## rpiB – Ribose-5-phosphate isomerase B in Mycobacterium tuberculosis

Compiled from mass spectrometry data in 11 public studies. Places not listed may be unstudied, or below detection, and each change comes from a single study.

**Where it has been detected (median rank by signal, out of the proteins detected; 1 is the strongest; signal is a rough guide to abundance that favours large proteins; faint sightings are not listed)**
  cultured cells; rank 470 of 2100 (10 studies, middle half 380 to 610)

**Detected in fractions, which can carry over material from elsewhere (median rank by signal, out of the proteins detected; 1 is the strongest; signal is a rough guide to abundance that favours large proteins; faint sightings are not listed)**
  cultured cells, culture medium; rank 180 of 760 (2 studies, 160 to 190)

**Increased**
  acid stress pH 4.5 vs pH 6.5 — culture filtrate of Mycobacterium tuberculosis clinical isolate S169 cultures — 1.6x (n=3)